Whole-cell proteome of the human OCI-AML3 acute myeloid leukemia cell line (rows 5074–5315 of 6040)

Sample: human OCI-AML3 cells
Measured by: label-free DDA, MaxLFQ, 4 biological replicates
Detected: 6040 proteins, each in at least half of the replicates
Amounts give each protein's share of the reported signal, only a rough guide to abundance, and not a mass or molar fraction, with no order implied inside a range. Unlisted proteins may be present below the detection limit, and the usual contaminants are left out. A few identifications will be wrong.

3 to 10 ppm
ABT1 Activator of basal transcription 1 [Q9ULW3]
ACOX3 Peroxisomal acyl-coenzyme A oxidase 3 [O15254]
ADCY9 Adenylate cyclase type 9 [O60503]
AFG1L AFG1-like ATPase [Q8WV93]
AGT Angiotensinogen [P01019]
AIFM2 Ferroptosis suppressor protein 1 [Q9BRQ8]
AKAP10 A-kinase anchor protein 10, mitochondrial [O43572]
AP5Z1 AP-5 complex subunit zeta-1 [O43299]
ARHGAP26 Rho GTPase-activating protein 26 [Q9UNA1]
ARID4A AT-rich interactive domain-containing protein 4A [P29374]
ARK2N Protein ARK2N [Q96B23]
ASDURF ASNSD1 upstream open reading frame protein [L0R819]
ASPM Abnormal spindle-like microcephaly-associated protein [Q8IZT6]
ATPAF1 ATP synthase mitochondrial F1 complex assembly factor 1 [Q5TC12]
ATPAF2 ATP synthase mitochondrial F1 complex assembly factor 2 [Q8N5M1]
ATRN Attractin [O75882]
BANP Protein BANP [Q8N9N5]
BARD1 BRCA1-associated RING domain protein 1 [Q99728]
BCL10 B-cell lymphoma/leukemia 10 [O95999]
BET1L BET1-like protein [Q9NYM9]
BRD9 Bromodomain-containing protein 9 [Q9H8M2]
BSDC1 BSD domain-containing protein 1 [Q9NW68]
BTBD2 BTB/POZ domain-containing protein 2 [Q9BX70]
BTD Biotinidase [P43251]
C15orf39 Uncharacterized protein C15orf39 [Q6ZRI6]
C15orf40 UPF0235 protein C15orf40 [Q8WUR7]
C1orf52 UPF0690 protein C1orf52 [Q8N6N3]
C3orf38 Uncharacterized protein C3orf38 [Q5JPI3]
CA13 Carbonic anhydrase 13 [Q8N1Q1]
CARD19 Caspase recruitment domain-containing protein 19 [Q96LW7]
CASK Peripheral plasma membrane protein CASK [O14936]
CAVIN2 Caveolae-associated protein 2 [O95810]
CCNDBP1 Cyclin-D1-binding protein 1 [O95273]
CCNY Cyclin-Y [Q8ND76]
CD101 Immunoglobulin superfamily member 2 [Q93033]
CDC26 Anaphase-promoting complex subunit CDC26 [Q8NHZ8]
CDCA3 Cell division cycle-associated protein 3 [Q99618]
CDCA7L Cell division cycle-associated 7-like protein [Q96GN5]
CDIPT CDP-diacylglycerol--inositol 3-phosphatidyltransferase [O14735]
CDK2AP1/CDK2AP2 Cyclin-dependent kinase 2-associated protein 1 [O14519]
CDK5RAP2 CDK5 regulatory subunit-associated protein 2 [Q96SN8]
CEP192 Centrosomal protein of 192 kDa [Q8TEP8]
CHKA Choline kinase alpha [P35790]
CHST14 Carbohydrate sulfotransferase 14 [Q8NCH0]
CIC Protein capicua homolog [Q96RK0]
CIR1 Corepressor interacting with RBPJ 1 [Q86X95]
COQ8B Atypical kinase COQ8B, mitochondrial [Q96D53]
CSNK1E Casein kinase I isoform epsilon [P49674]
CTNNAL1 Alpha-catulin [Q9UBT7]
CTNNB1 Catenin beta-1 [P35222]
CYFIP2 Cytoplasmic FMR1-interacting protein 2 [Q96F07]
CYLD Ubiquitin carboxyl-terminal hydrolase CYLD [Q9NQC7]
DAPK3 Death-associated protein kinase 3 [O43293]
DCAF11 DDB1- and CUL4-associated factor 11 [Q8TEB1]
DCAF16 DDB1- and CUL4-associated factor 16 [Q9NXF7]
DCAKD Dephospho-CoA kinase domain-containing protein [Q8WVC6]
DHTKD1 2-oxoadipate dehydrogenase complex component E1 [Q96HY7]
DHX34 Probable ATP-dependent RNA helicase DHX34 [Q14147]
DHX57 Putative ATP-dependent RNA helicase DHX57 [Q6P158]
DPH1 2-(3-amino-3-carboxypropyl)histidine synthase subunit 1 [Q9BZG8]
DPH6 Diphthine--ammonia ligase [Q7L8W6]
DPP8 Dipeptidyl peptidase 8 [Q6V1X1]
E2F4 Transcription factor E2F4 [Q16254]
EHD3 EH domain-containing protein 3 [Q9NZN3]
EMC10 ER membrane protein complex subunit 10 [Q5UCC4]
ENOSF1 Mitochondrial enolase superfamily member 1 [Q7L5Y1]
EPC1 Enhancer of polycomb homolog 1 [Q9H2F5]
ESS2 Splicing factor ESS-2 homolog [Q96DF8]
F10 Coagulation factor X [P00742]
FAM118B Protein FAM118B [Q9BPY3]
FAM120B Constitutive coactivator of peroxisome proliferator-activated receptor gamma [Q96EK7]
FAM98C Protein FAM98C [Q17RN3]
FARS2 Phenylalanine--tRNA ligase, mitochondrial [O95363]
FASTKD3 FAST kinase domain-containing protein 3, mitochondrial [Q14CZ7]
GALC Galactocerebrosidase [P54803]
GET4 Golgi to ER traffic protein 4 homolog [Q7L5D6]
GNAI1 Guanine nucleotide-binding protein G(i) subunit alpha-1 [P63096]
GOSR2 Golgi SNAP receptor complex member 2 [O14653]
GTF2H4 General transcription factor IIH subunit 4 [Q92759]
GTPBP6 Putative GTP-binding protein 6 [O43824]
HACD2 Very-long-chain (3R)-3-hydroxyacyl-CoA dehydratase 2 [Q6Y1H2]
HAUS3 HAUS augmin-like complex subunit 3 [Q68CZ6]
HAUS8 HAUS augmin-like complex subunit 8 [Q9BT25]
HCK Tyrosine-protein kinase HCK [P08631]
HMCES Abasic site processing protein HMCES [Q96FZ2]
HSCB Iron-sulfur cluster co-chaperone protein HscB [Q8IWL3]
HUS1 Checkpoint protein HUS1 [O60921]
IFI30 Gamma-interferon-inducible lysosomal thiol reductase [P13284]
IL1RN Interleukin-1 receptor antagonist protein [P18510]
IPO13 Importin-13 [O94829]
IQGAP3 Ras GTPase-activating-like protein IQGAP3 [Q86VI3]
IQSEC1 IQ motif and SEC7 domain-containing protein 1 [Q6DN90]
IRF2 Interferon regulatory factor 2 [P14316]
IRX5 Iroquois-class homeodomain protein IRX-5 [P78411]
ITM2A Integral membrane protein 2A [O43736]
ITPR3 Inositol 1,4,5-trisphosphate-gated calcium channel ITPR3 [Q14573]
JARID2 Protein Jumonji [Q92833]
KDM2B Lysine-specific demethylase 2B [Q8NHM5]
KDM5A Lysine-specific demethylase 5A [P29375]
KIF18B Kinesin-like protein KIF18B [Q86Y91]
L3MBTL3 Lethal(3)malignant brain tumor-like protein 3 [Q96JM7]
LAMC1 Laminin subunit gamma-1 [P11047]
LAMTOR4 Ragulator complex protein LAMTOR4 [Q0VGL1]
LENG1 Leukocyte receptor cluster member 1 [Q96BZ8]
LMAN2L VIP36-like protein [Q9H0V9]
LMBRD2 G-protein coupled receptor-associated protein LMBRD2 [Q68DH5]
LRMDA Leucine-rich melanocyte differentiation-associated protein [Q9H2I8]
LYRM4 LYR motif-containing protein 4 [Q9HD34]
MACO1 Macoilin [Q8N5G2]
MAN1B1 Endoplasmic reticulum mannosyl-oligosaccharide 1,2-alpha-mannosidase [Q9UKM7]
MAP4K2 Mitogen-activated protein kinase kinase kinase kinase 2 [Q12851]
MARVELD1 MARVEL domain-containing protein 1 [Q9BSK0]
MEAK7 MTOR-associated protein MEAK7 [Q6P9B6]
MED11 Mediator of RNA polymerase II transcription subunit 11 [Q9P086]
MEIS1 Homeobox protein Meis1 [O00470]
METAP1D Methionine aminopeptidase 1D, mitochondrial [Q6UB28]
METTL17 Ribosome assembly protein METTL17, mitochondrial [Q9H7H0]
MGRN1 E3 ubiquitin-protein ligase MGRN1 [O60291]
MIB1 E3 ubiquitin-protein ligase MIB1 [Q86YT6]
MLF2 Myeloid leukemia factor 2 [Q15773]
MOCS3 Adenylyltransferase and sulfurtransferase MOCS3 [O95396]
MON1B Vacuolar fusion protein MON1 homolog B [Q7L1V2]
MRPS33 Small ribosomal subunit protein mS33 [Q9Y291]
MSI2 RNA-binding protein Musashi homolog 2 [Q96DH6]
MTFR1L Mitochondrial fission regulator 1-like [Q9H019]
MTMR3 Phosphatidylinositol-3,5-bisphosphate 3-phosphatase MTMR3 [Q13615]
MXRA7 Matrix-remodeling-associated protein 7 [P84157]
MYO6 Unconventional myosin-VI [Q9UM54]
NFATC1 Nuclear factor of activated T-cells, cytoplasmic 1 [O95644]
NFATC2IP NFATC2-interacting protein [Q8NCF5]
NFATC3 Nuclear factor of activated T-cells, cytoplasmic 3 [Q12968]
NFYB Nuclear transcription factor Y subunit beta [P25208]
NKIRAS2 NF-kappa-B inhibitor-interacting Ras-like protein 2 [Q9NYR9]
NLRX1 NLR family member X1 [Q86UT6]
NME6 Nucleoside diphosphate kinase 6 [O75414]
NMNAT3 Nicotinamide/nicotinic acid mononucleotide adenylyltransferase 3 [Q96T66]
NR2C2 Nuclear receptor subfamily 2 group C member 2 [P49116]
NRAS GTPase NRas [P01111]
NSMCE4A Non-structural maintenance of chromosomes element 4 homolog A [Q9NXX6]
OPLAH 5-oxoprolinase [O14841]
ORAI1 Calcium release-activated calcium channel protein 1 [Q96D31]
OSGEPL1 tRNA N6-adenosine threonylcarbamoyltransferase, mitochondrial [Q9H4B0]
PAK4 Serine/threonine-protein kinase PAK 4 [O96013]
PARP14 Protein mono-ADP-ribosyltransferase PARP14 [Q460N5]
PARP2 Poly [ADP-ribose] polymerase 2 [Q9UGN5]
PASK PAS domain-containing serine/threonine-protein kinase [Q96RG2]
PBX2 Pre-B-cell leukemia transcription factor 2 [P40425]
PEX6 Peroxisomal ATPase PEX6 [Q13608]
PKMYT1 Membrane-associated tyrosine- and threonine-specific cdc2-inhibitory kinase [Q99640]
PLEKHF2 Pleckstrin homology domain-containing family F member 2 [Q9H8W4]
POP4 Ribonuclease P protein subunit p29 [O95707]
POP7 Ribonuclease P protein subunit p20 [O75817]
PRDM2 PR domain zinc finger protein 2 [Q13029]
PRKCI Protein kinase C iota type [P41743]
PROSER2 Proline and serine-rich protein 2 [Q86WR7]
PRXL2A Peroxiredoxin-like 2A [Q9BRX8]
PSMG4 Proteasome assembly chaperone 4 [Q5JS54]
PTPRF Receptor-type tyrosine-protein phosphatase F [P10586]
PUDP Pseudouridine-5'-phosphatase [Q08623]
PUS7L Pseudouridylate synthase PUS7L [Q9H0K6]
PVR Poliovirus receptor [P15151]
PYROXD1 Pyridine nucleotide-disulfide oxidoreductase domain-containing protein 1 [Q8WU10]
RAB39A Ras-related protein Rab-39A [Q14964]
RAB43 Ras-related protein Rab-43 [Q86YS6]
RAB4B Ras-related protein Rab-4B [P61018]
RABL2B/RABL2A Rab-like protein 2B [Q9UNT1]
RAD1 Cell cycle checkpoint protein RAD1 [O60671]
RANGRF Ran guanine nucleotide release factor [Q9HD47]
RARS2 Probable arginine--tRNA ligase, mitochondrial [Q5T160]
RBM4B RNA-binding protein 4B [Q9BQ04]
RC3H1 Roquin-1 [Q5TC82]
RNF169 E3 ubiquitin-protein ligase RNF169 [Q8NCN4]
RNF220 E3 ubiquitin-protein ligase RNF220 [Q5VTB9]
RNF31 E3 ubiquitin-protein ligase RNF31 [Q96EP0]
RRAS Ras-related protein R-Ras [P10301]
RWDD4 RWD domain-containing protein 4 [Q6NW29]
SAPCD2 Suppressor APC domain-containing protein 2 [Q86UD0]
SELENOT Thioredoxin reductase-like selenoprotein T [P62341]
SEPTIN3 Neuronal-specific septin-3 [Q9UH03]
SFMBT2 Scm-like with four MBT domains protein 2 [Q5VUG0]
SGPL1 Sphingosine-1-phosphate lyase 1 [O95470]
SGTB Small glutamine-rich tetratricopeptide repeat-containing protein beta [Q96EQ0]
SH3PXD2B SH3 and PX domain-containing protein 2B [A1X283]
SIK3 Serine/threonine-protein kinase SIK3 [Q9Y2K2]
SIKE1 Suppressor of IKBKE 1 [Q9BRV8]
SKA3 Spindle and kinetochore-associated protein 3 [Q8IX90]
SLC17A5 Sialin [Q9NRA2]
SLC25A40 Mitochondrial glutathione transporter SLC25A40 [Q8TBP6]
SLC30A7 Zinc transporter 7 [Q8NEW0]
SMIM20 Small integral membrane protein 20 [Q8N5G0]
SNRNP27 U4/U6.U5 small nuclear ribonucleoprotein 27 kDa protein [Q8WVK2]
SNX9 Sorting nexin-9 [Q9Y5X1]
SRXN1 Sulfiredoxin-1 [Q9BYN0]
STARD3NL STARD3 N-terminal-like protein [O95772]
STX17 Syntaxin-17 [P56962]
SUMF1 Formylglycine-generating enzyme [Q8NBK3]
SUPT7L STAGA complex 65 subunit gamma [O94864]
SURF2 Surfeit locus protein 2 [Q15527]
TAF5L TAF5-like RNA polymerase II p300/CBP-associated factor-associated factor 65 kDa subunit 5L [O75529]
TAF8 Transcription initiation factor TFIID subunit 8 [Q7Z7C8]
TANGO6 Transport and Golgi organization protein 6 homolog [Q9C0B7]
TAPBPL Tapasin-related protein [Q9BX59]
TATDN3 Deoxyribonuclease TATDN3 [Q17R31]
TBP/TBPL2 TATA-box-binding protein [P20226]
TCP11L1 T-complex protein 11-like protein 1 [Q9NUJ3]
TGFBR1 TGF-beta receptor type-1 [P36897]
THEMIS2 Protein THEMIS2 [Q5TEJ8]
TIPIN TIMELESS-interacting protein [Q9BVW5]
TLK1 Serine/threonine-protein kinase tousled-like 1 [Q9UKI8]
TMC6 Transmembrane channel-like protein 6 [Q7Z403]
TMEM14C Transmembrane protein 14C [Q9P0S9]
TMEM179B Transmembrane protein 179B [Q7Z7N9]
TMEM245 Transmembrane protein 245 [Q9H330]
TMEM68 DGAT1/2-independent enzyme synthesizing storage lipids [Q96MH6]
TNRC6B Trinucleotide repeat-containing gene 6B protein [Q9UPQ9]
TP53 Cellular tumor antigen p53 [P04637]
TPRN Taperin [Q4KMQ1]
TRAPPC6B Trafficking protein particle complex subunit 6B [Q86SZ2]
TRERF1 Transcriptional-regulating factor 1 [Q96PN7]
TRIM14 Tripartite motif-containing protein 14 [Q14142]
TRIM27 Zinc finger protein RFP [P14373]
TSEN15 tRNA-splicing endonuclease subunit Sen15 [Q8WW01]
TSPAN14 Tetraspanin-14 [Q8NG11]
TUBGCP6 Gamma-tubulin complex component 6 [Q96RT7]
TWNK Twinkle mtDNA helicase [Q96RR1]
UBAP1 Ubiquitin-associated protein 1 [Q9NZ09]
UBP1 Upstream-binding protein 1 [Q9NZI7]
UCKL1 Uridine-cytidine kinase-like 1 [Q9NWZ5]
ULK3 Serine/threonine-protein kinase ULK3 [Q6PHR2]
VAV2 Guanine nucleotide exchange factor VAV2 [P52735]
VGLL4 Transcription cofactor vestigial-like protein 4 [Q14135]
VHL von Hippel-Lindau disease tumor suppressor [P40337]
VRK2 Serine/threonine-protein kinase VRK2 [Q86Y07]
VSIR V-type immunoglobulin domain-containing suppressor of T-cell activation [Q9H7M9]
WDR6 tRNA (34-2'-O)-methyltransferase regulator WDR6 [Q9NNW5]
WDR73 Integrator complex assembly factor WDR73 [Q6P4I2]
WEE1 Wee1-like protein kinase [P30291]
YJU2 Splicing factor YJU2 [Q9BW85]
ZC3H12D Probable ribonuclease ZC3H12D [A2A288]
ZC3H8 Zinc finger CCCH domain-containing protein 8 [Q8N5P1]
ZFX/ZFY Zinc finger X-chromosomal protein [P17010]
ZNF644 Zinc finger protein 644 [Q9H582]